## Complement C8 gamma chain (C8G) in Macaca mulatta

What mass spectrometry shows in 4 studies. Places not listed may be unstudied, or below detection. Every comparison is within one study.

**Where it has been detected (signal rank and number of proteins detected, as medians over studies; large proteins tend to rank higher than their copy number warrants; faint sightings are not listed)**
- aqueous humor  rank 110 of 170 (1 study)
- cerebrospinal fluid  rank 340 of 750 (1 study)
- seminal plasma  rank 620 of 1600 (1 study)

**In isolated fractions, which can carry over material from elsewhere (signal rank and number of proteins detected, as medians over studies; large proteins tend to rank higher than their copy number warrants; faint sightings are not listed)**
- amniotic fluid, depleted of abundant proteins  rank 250 of 1300 (1 study)